Thr-Asp

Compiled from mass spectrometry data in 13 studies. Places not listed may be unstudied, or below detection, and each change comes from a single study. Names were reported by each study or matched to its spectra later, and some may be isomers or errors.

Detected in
* small intestine contents (Mus musculus): 2 studies
* whole animal (Caenorhabditis elegans): 1 study
* latex (Hevea brasiliensis): 1 study
* jejunum lumen (Homo sapiens): 1 study
* feces (Homo sapiens): 1 study
* intestinal lumen (Homo sapiens): 1 study
* stool (Homo sapiens): 1 study
* IMR-90 cells (Homo sapiens): 1 study
* hippocampus (Mus musculus): 1 study
* hypothalamus (Mus musculus): 1 study
* medulla (Mus musculus): 1 study
* midbrain (Mus musculus): 1 study
* olfactory bulb (Mus musculus): 1 study
* pons (Mus musculus): 1 study
* thalamus (Mus musculus): 1 study
* basal ganglia (Mus musculus): 1 study
* cecal contents (Mus musculus): 1 study
* cecal contents (Mus musculus with Eggerthella lenta): 1 study
* large intestine contents (Mus musculus): 1 study
* large intestine contents (Mus musculus with Eggerthella lenta): 1 study
* small intestine contents (Mus musculus with Eggerthella lenta): 1 study
* liver (Mus musculus): 1 study
* cultured cells (Porphyromonas gingivalis): 1 study
* liver (Rattus norvegicus): 1 study

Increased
* age 2 months vs birth, in feces of infants and young children: 3.9x (n=40)
* age 6 months vs birth, in feces of infants and young children: 4.3x (n=40)
* fasting for 4 hours vs fed ad libitum, in whole Caenorhabditis elegans worms: 2.2x (n=3)

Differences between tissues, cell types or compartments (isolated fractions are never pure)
* cerebellum vs cerebral cortex, both 16 weeks old, in Mus musculus: 2x lower (n=16)